**Rattus norvegicus Uqcrq, Cytochrome b-c1 complex subunit 8 [Q7TQ16]**

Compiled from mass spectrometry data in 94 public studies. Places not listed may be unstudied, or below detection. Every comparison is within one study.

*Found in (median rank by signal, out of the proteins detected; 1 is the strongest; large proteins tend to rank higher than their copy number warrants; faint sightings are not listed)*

• kidney tubules	no. 38 of 5900 (1 study)
• glomerulus	no. 50 of 6200 (1 study)
• medial prefrontal cortex	no. 130 of 4500 (1 study)
• left ventricle	no. 200 of 5400 (1 study)
• heart	no. 200 of 3100 (12 studies, middle half 150 to 250)
• right ventricle	no. 220 of 3200 (2 studies, 200 to 230)
• atrial cardiomyocytes	no. 260 of 4400 (1 study)
• muscle	no. 160 of 1400 (1 study)
• heart left ventricle	no. 250 of 3300 (5 studies, 200 to 1700)
• cerebellum molecular layer	no. 320 of 5100 (1 study)
• left atrium	no. 340 of 5600 (1 study)
• cerebellar white matter	no. 340 of 4900 (1 study)
• right atrium	no. 380 of 5700 (1 study)
• heart ventricle	no. 270 of 2100 (1 study)
• primary hepatocytes	no. 280 of 2200 (1 study)
• nucleus accumbens	no. 470 of 5900 (2 studies, 240 to 700)
• kidney	no. 420 of 4000 (6 studies, 120 to 990)
• brain	no. 380 of 3100 (8 studies, middle half 210 to 610)
• neocortex	no. 460 of 3300 (1 study)
• spinal cord	no. 600 of 5500 (4 studies, 260 to 980)
• hippocampus	no. 550 of 4400 (9 studies, middle half 290 to 660)
• submandibular gland	no. 680 of 4700 (1 study)
• skeletal muscle	no. 510 of 2600 (2 studies, 180 to 840)
• medial amygdala	no. 720 of 4500 (1 study)
• liver	no. 620 of 3300 (13 studies, middle half 550 to 910)
• tibialis anterior muscle	no. 270 of 640 (1 study)
• cardiomyocytes	no. 780 of 3500 (4 studies, 180 to 3400)
• trigeminal ganglion	no. 960 of 4800 (1 study)
• cultured neuronal cells	no. 1200 of 6300 (1 study)
• testis	no. 820 of 3000 (4 studies, 540 to 1900)
• plantaris muscle	no. 500 of 1100 (1 study)
• spinal dorsal horn	no. 640 of 1700 (1 study)
• frontal cortex	no. 1200 of 5800 (2 studies, 78 to 2300)
• cardiomyocyte-neuron co-culture	no. 800 of 2500 (1 study)
• spleen	no. 1000 of 2600 (1 study)
• INS-1 832/13 cells	no. 1200 of 3200 (1 study)
• bone marrow mesenchymal stromal cells	no. 1800 of 7300 (1 study)
• primitive heart tube	no. 1800 of 7100 (1 study)
• C6 cells	no. 770 of 1300 (1 study)
• cortical neurons	no. 1200 of 3300 (2 studies)
• NR8383 cells	no. 1700 of 6000 (1 study)
• INS-1E cells	no. 1700 of 6300 (2 studies, 1500 to 1900)
• astrocytes	no. 1300 of 3700 (1 study)
• RCS cells	no. 1300 of 3400 (1 study)
• colon	no. 950 of 1800 (1 study)
• heart primordium	no. 2100 of 7200 (1 study)
• cochlea	no. 1200 of 2000 (1 study)
• spermatocytes	no. 1900 of 4300 (1 study)
• lung	no. 1900 of 3900 (2 studies, 960 to 2900)
• spermatids	no. 2000 of 4200 (1 study)
• ovary	no. 1600 of 2300 (1 study)
• PC12 cells	no. 2100 of 3600 (1 study)
• thymus	no. 2200 of 3800 (1 study)
• INS-1 cells	no. 2500 of 5000 (1 study)
• lateral septum	no. 2300 of 3800 (1 study)
• Sertoli cells	no. 2400 of 4400 (1 study)
• neurointermediate lobe of pituitary	no. 4700 of 7000 (1 study)

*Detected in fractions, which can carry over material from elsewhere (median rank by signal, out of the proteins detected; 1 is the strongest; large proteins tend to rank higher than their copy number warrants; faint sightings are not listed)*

• kidney, mitochondria	no. 93 of 810 (1 study)
• INS-1E cells, nucleus	no. 630 of 9300 (1 study)
• right ventricle, mitochondria	no. 370 of 2500 (1 study)
• heart, mitochondria	no. 230 of 790 (1 study)
• INS-1E cells, membranes	no. 1500 of 9300 (1 study)
• liver, microsomes	no. 1400 of 5400 (1 study)
• frontal cortex, synaptosomes	no. 1600 of 6700 (1 study)

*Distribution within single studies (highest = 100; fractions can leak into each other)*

• heart 100, skeletal muscle 60, brain 26, kidney 22, down to spleen 4
• kidney 100, skeletal muscle 94, testis 36, lung 18
• fractions of INS-1E cells: nucleus 100, membranes 19, whole 14

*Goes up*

• membrane-enriched fraction of rat L6 myoblast cell line differentiated into myotubes; 7-day myotubes vs undifferentiated myoblasts: 1.7-fold (n=3)

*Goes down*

• heart tissue of rats; 15 days vs day of myocardial infarction, untreated: 1.6-fold (n=3)

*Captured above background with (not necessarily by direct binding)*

• anti-HA pull-downs from rat INS-1E cells; Tent5a wild-type pull-down vs uninduced control pull-down: quantified only in Tent5a WT (n=4)
• anti-HA pull-downs from rat INS-1E cells; catalytically inactive Tent5a M1 pull-down vs uninduced control pull-down: quantified only in Tent5a M1 (n=4)
• RFP-Trap pull-downs from neonatal rat ventricular myocytes; PDE2A2-mCherry pull-down vs mCherry alone: quantified only in PDE2A2 bait (n=3)

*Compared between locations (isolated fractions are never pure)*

• Rattus norvegicus; cardiac fibroblasts vs cardiomyocytes: quantified only in cardiomyocytes (n=3)
• Rattus norvegicus INS-1E cells; nucleus vs total lysate: 5.9-fold higher (n=3)
• Rattus norvegicus; kidney vs lung: 5.5-fold higher (n=8, technical repeats)
• Rattus norvegicus; kidney vs liver: 1.7-fold higher (n=3)
• Rattus norvegicus; tubules vs glomeruli, after ex vivo perifusion: 2-fold higher (n=3)
• heart tissue of rats; left atrium vs left ventricle: 2.5-fold lower (n=3)
• Rattus norvegicus; lung vs kidney: 5.6-fold lower (n=4)
• Rattus norvegicus; skeletal muscle vs liver, both fresh frozen: 5.9-fold higher (n=4)
• heart tissue of rats; right atrium vs right ventricle: 1.8-fold lower (n=3)
• Rattus norvegicus; testis vs kidney: 2.7-fold lower (n=4)